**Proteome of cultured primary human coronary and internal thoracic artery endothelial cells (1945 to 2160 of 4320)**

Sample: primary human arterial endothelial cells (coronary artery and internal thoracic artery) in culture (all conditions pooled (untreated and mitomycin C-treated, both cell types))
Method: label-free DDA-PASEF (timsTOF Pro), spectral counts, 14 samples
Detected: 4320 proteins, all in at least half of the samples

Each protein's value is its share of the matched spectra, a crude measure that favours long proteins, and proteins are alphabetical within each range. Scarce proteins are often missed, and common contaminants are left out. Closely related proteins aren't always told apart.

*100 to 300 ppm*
ABCF3 ATP-binding cassette sub-family F member 3
ABI3 ABI gene family member 3
ACAP2 Arf-GAP with coiled-coil, ANK repeat and PH domain-containing protein 2
ADAM17 Disintegrin and metalloproteinase domain-containing protein 17
ADPRS ADP-ribosylhydrolase ARH3
AGL Glycogen debranching enzyme
AGO2 Protein argonaute-2
ALDH16A1 Aldehyde dehydrogenase family 16 member A1
ANO10 Anoctamin-10
ANP32A Acidic leucine-rich nuclear phosphoprotein 32 family member A
ANP32E Acidic leucine-rich nuclear phosphoprotein 32 family member E
ARFGEF2 Brefeldin A-inhibited guanine nucleotide-exchange protein 2
ARL8A ADP-ribosylation factor-like protein 8A
ASAP2 Arf-GAP with SH3 domain, ANK repeat and PH domain-containing protein 2
ASL Argininosuccinate lyase
ASNS Asparagine synthetase [glutamine-hydrolyzing]
ATP13A1 Endoplasmic reticulum transmembrane helix translocase
ATP1B1 Sodium/potassium-transporting ATPase subunit beta-1
BCAS2 Pre-mRNA-splicing factor SPF27
BMS1 Ribosome biogenesis protein BMS1 homolog
BOP1 Ribosome biogenesis protein BOP1
BROX BRO1 domain-containing protein BROX
CAMK2D Calcium/calmodulin-dependent protein kinase type II subunit delta
CCDC6 Coiled-coil domain-containing protein 6
CD276 CD276 antigen
CD63 CD63 antigen
CD81 CD81 antigen
CDH13 Cadherin-13
CDK5RAP3 CDK5 regulatory subunit-associated protein 3
CEBPZ CCAAT/enhancer-binding protein zeta
CLPX ATP-dependent clpX-like chaperone, mitochondrial
CNRIP1 CB1 cannabinoid receptor-interacting protein 1
COPS7A COP9 signalosome complex subunit 7a
COX5B Cytochrome c oxidase subunit 5B, mitochondrial
COX6C Cytochrome c oxidase subunit 6C
CPPED1 Serine/threonine-protein phosphatase CPPED1
CRAT Carnitine O-acetyltransferase
CRIM1 Cysteine-rich motor neuron 1 protein
CSTB Cystatin-B
CXCR4 C-X-C chemokine receptor type 4
CZIB CXXC motif containing zinc binding protein
DAP3 Small ribosomal subunit protein mS29
DARS2 Aspartate--tRNA ligase, mitochondrial
DDX24 ATP-dependent RNA helicase DDX24
DDX27 Probable ATP-dependent RNA helicase DDX27
DDX39A ATP-dependent RNA helicase DDX39A
DECR2 Peroxisomal 2,4-dienoyl-CoA reductase [(3E)-enoyl-CoA-producing]
DERA Deoxyribose-phosphate aldolase
DHRS4 Dehydrogenase/reductase SDR family member 4
DNMBP Dynamin-binding protein
DRG2 Developmentally-regulated GTP-binding protein 2
DYNLRB1 Dynein light chain roadblock-type 1
ELMO1 Engulfment and cell motility protein 1
ELOB Elongin-B
EML3 Echinoderm microtubule-associated protein-like 3
EXOC3 Exocyst complex component 3
EXOSC10 Exosome complex component 10
FKBP2 Peptidyl-prolyl cis-trans isomerase FKBP2
FNTA Protein farnesyltransferase/geranylgeranyltransferase type-1 subunit alpha
GGH Gamma-glutamyl hydrolase
GIT2 ARF GTPase-activating protein GIT2
GMFG Glia maturation factor gamma
GNB4 Guanine nucleotide-binding protein subunit beta-4
GNL1 Guanine nucleotide-binding protein-like 1
GRSF1 G-rich sequence factor 1
GRWD1 Glutamate-rich WD repeat-containing protein 1
GSK3B Glycogen synthase kinase-3 beta
H1-0 Histone H1.0
HACD3 Very-long-chain (3R)-3-hydroxyacyl-CoA dehydratase 3
HDHD5 Haloacid dehalogenase-like hydrolase domain-containing 5
HIBADH 3-hydroxyisobutyrate dehydrogenase, mitochondrial
HS1BP3 HCLS1-binding protein 3
HSDL2 Hydroxysteroid dehydrogenase-like protein 2
HSPA12B Heat shock 70 kDa protein 12B
HYAL2 Hyaluronidase-2
HYI Putative hydroxypyruvate isomerase
IST1 IST1 homolog
ITPRID2 Protein ITPRID2
KPNA1 Importin subunit alpha-5
KYAT3 Kynurenine--oxoglutarate transaminase 3
LAMTOR1 Ragulator complex protein LAMTOR1
LANCL1 Glutathione S-transferase LANCL1
LMF2 Lipase maturation factor 2
LPCAT1 Lysophosphatidylcholine acyltransferase 1
LPCAT2 Lysophosphatidylcholine acyltransferase 2
LRPAP1 Alpha-2-macroglobulin receptor-associated protein
LRSAM1 E3 ubiquitin-protein ligase LRSAM1
LSM12 Protein LSM12
MAN2B1 Lysosomal alpha-mannosidase
MAP2K1 Dual specificity mitogen-activated protein kinase kinase 1
MAPK14 Mitogen-activated protein kinase 14
MBOAT7 Membrane-bound acylglycerophosphatidylinositol O-acyltransferase MBOAT7
MGAT1 Alpha-1,3-mannosyl-glycoprotein 2-beta-N-acetylglucosaminyltransferase
MIF Macrophage migration inhibitory factor
MOB4 MOB-like protein phocein
MOV10 Helicase MOV-10
MPI Mannose-6-phosphate isomerase
MRPL1 Large ribosomal subunit protein uL1m
MRPL12 Large ribosomal subunit protein bL12m
MRPL19 Large ribosomal subunit protein bL19m
MRPL22 Large ribosomal subunit protein uL22m
MRPL3 Large ribosomal subunit protein uL3m
MRPL4 Large ribosomal subunit protein uL4m
MRPL47 Large ribosomal subunit protein uL29m
MRPL9 Large ribosomal subunit protein bL9m
MRPS25 Small ribosomal subunit protein mS25
MRPS27 Small ribosomal subunit protein mS27
MRPS7 Small ribosomal subunit protein uS7m
MTPN Myotrophin
MTX1 Metaxin-1
NCAPD2 Condensin complex subunit 1
NCAPG Condensin complex subunit 3
NCSTN Nicastrin
NDUFA13 NADH dehydrogenase [ubiquinone] 1 alpha subcomplex subunit 13
NDUFA5 NADH dehydrogenase [ubiquinone] 1 alpha subcomplex subunit 5
NDUFA6 NADH dehydrogenase [ubiquinone] 1 alpha subcomplex subunit 6
NDUFS8 NADH dehydrogenase [ubiquinone] iron-sulfur protein 8, mitochondrial
NEDD4 E3 ubiquitin-protein ligase NEDD4
NFKB2 Nuclear factor NF-kappa-B p100 subunit
NHERF2 Na(+)/H(+) exchange regulatory cofactor NHE-RF2
NHLRC2 NHL repeat-containing protein 2
NIPSNAP1 Protein NipSnap homolog 1
NMT2 Glycylpeptide N-tetradecanoyltransferase 2
NOP10 H/ACA ribonucleoprotein complex subunit 3
NOTCH1 Neurogenic locus notch homolog protein 1
NTMT1 N-terminal Xaa-Pro-Lys N-methyltransferase 1
NUCKS1 Nuclear ubiquitous casein and cyclin-dependent kinase substrate 1
NUDT4 Diphosphoinositol polyphosphate phosphohydrolase 2
NUP54 Nucleoporin p54
NXN Nucleoredoxin
OGT UDP-N-acetylglucosamine--peptide N-acetylglucosaminyltransferase 110 kDa subunit
PAIP1 Polyadenylate-binding protein-interacting protein 1
PALD1 Paladin
PANK4 4'-phosphopantetheine phosphatase
PCNP PEST proteolytic signal-containing nuclear protein
PCYT1A Choline-phosphate cytidylyltransferase A
PDAP1 28 kDa heat- and acid-stable phosphoprotein
PDCD6 Programmed cell death protein 6
PDPR Pyruvate dehydrogenase phosphatase regulatory subunit, mitochondrial
PEX11B Peroxisomal membrane protein 11B
PFDN2 Prefoldin subunit 2
PGP Glycerol-3-phosphate phosphatase
PICALM Phosphatidylinositol-binding clathrin assembly protein
PIK3C3 Phosphatidylinositol 3-kinase catalytic subunit type 3
PIN1 Peptidyl-prolyl cis-trans isomerase NIMA-interacting 1
PLAU Urokinase-type plasminogen activator
PLBD2 Putative phospholipase B-like 2
PLEKHO2 Pleckstrin homology domain-containing family O member 2
PODXL Podocalyxin
POGLUT1 Protein O-glucosyltransferase 1
POSTN Periostin
PPIH Peptidyl-prolyl cis-trans isomerase H
PPP1R8 Nuclear inhibitor of protein phosphatase 1
PPT1 Palmitoyl-protein thioesterase 1
PSMD9 26S proteasome non-ATPase regulatory subunit 9
PTPRE Receptor-type tyrosine-protein phosphatase epsilon
PUM1 Pumilio homolog 1
PUS7 Pseudouridylate synthase 7 homolog
RAB10 Ras-related protein Rab-10
RALB Ras-related protein Ral-B
RANBP3 Ran-binding protein 3
RASA1 Ras GTPase-activating protein 1
RBBP4 Histone-binding protein RBBP4
RBM28 RNA-binding protein 28
RCN3 Reticulocalbin-3
RDH11 Retinol dehydrogenase 11
REXO2 Oligoribonuclease, mitochondrial
RHEB GTP-binding protein Rheb
ROCK1 Rho-associated protein kinase 1
RPL36 Large ribosomal subunit protein eL36
RPL37A Large ribosomal subunit protein eL43
RPS27 Small ribosomal subunit protein eS27
RTN3 Reticulon-3
RUFY1 RUN and FYVE domain-containing protein 1
SAR1B Small COPII coat GTPase SAR1B
SCAMP3 Secretory carrier-associated membrane protein 3
SCYL1 N-terminal kinase-like protein
SDF2 Stromal cell-derived factor 2
SEL1L Protein sel-1 homolog 1
SELENOF Selenoprotein F
SF3B6 Splicing factor 3B subunit 6
SH3BGRL Adapter SH3BGRL
SKIC8 Superkiller complex protein 8
SLC25A12 Electrogenic aspartate/glutamate antiporter SLC25A12, mitochondrial
SNRPA U1 small nuclear ribonucleoprotein A
SNRPG Small nuclear ribonucleoprotein G
SRSF5 Serine/arginine-rich splicing factor 5
STIM1 Stromal interaction molecule 1
STUB1 E3 ubiquitin-protein ligase CHIP
STX7 Syntaxin-7
STXBP1 Syntaxin-binding protein 1
SULT1A3 Sulfotransferase 1A3
TBC1D13 TBC1 domain family member 13
TBL1XR1 F-box-like/WD repeat-containing protein TBL1XR1
TEK Angiopoietin-1 receptor
TFPI2 Tissue factor pathway inhibitor 2
TGFBI Transforming growth factor-beta-induced protein ig-h3
THOC2 THO complex subunit 2
THSD4 Thrombospondin type-1 domain-containing protein 4
TINAGL1 Tubulointerstitial nephritis antigen-like
TMED5 Transmembrane emp24 domain-containing protein 5
TMEM214 Transmembrane protein 214
TNFSF4 Tumor necrosis factor ligand superfamily member 4
TST Thiosulfate sulfurtransferase
TTC1 Tetratricopeptide repeat protein 1
TUBB2A Tubulin beta-2A chain
TXNDC17 Thioredoxin domain-containing protein 17
UACA Uveal autoantigen with coiled-coil domains and ankyrin repeats
UBE2M NEDD8-conjugating enzyme Ubc12
UBXN1 UBX domain-containing protein 1
UBXN6 UBX domain-containing protein 6
UTP14A U3 small nucleolar RNA-associated protein 14 homolog A
UTP15 U3 small nucleolar RNA-associated protein 15 homolog
VPS29 Vacuolar protein sorting-associated protein 29
VPS33B Vacuolar protein sorting-associated protein 33B
ZRANB2 Zinc finger Ran-binding domain-containing protein 2